BT_1403 (1-deoxy-D-xylulose-5-phosphate synthase (EC 2.2.1.7)), Bacteroides thetaiotaomicron

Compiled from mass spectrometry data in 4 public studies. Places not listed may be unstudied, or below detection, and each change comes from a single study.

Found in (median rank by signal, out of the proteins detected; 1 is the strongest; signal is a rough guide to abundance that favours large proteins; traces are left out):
- cultured cells | #610 of 1900 (4 studies, 150 to 1000)
- cultured cells (Bacteroides thetaiotaomicron with Agathobacter rectalis) | #880 of 2000 (1 study)

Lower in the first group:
- whole cells of Bacteroides thetaiotaomicron VPI-5482; BT1221 (G6PDH) deletion vs wild type: 1.7-fold (n=6)
- whole cells of Bacteroides thetaiotaomicron VPI-5482; rokA (glucokinase) deletion vs wild type: 2.6-fold (n=5)
- whole cells of Bacteroides thetaiotaomicron VPI-5482; rokA deletion in ppGpp0 background vs ppGpp0 alone: 2.2-fold (n=6)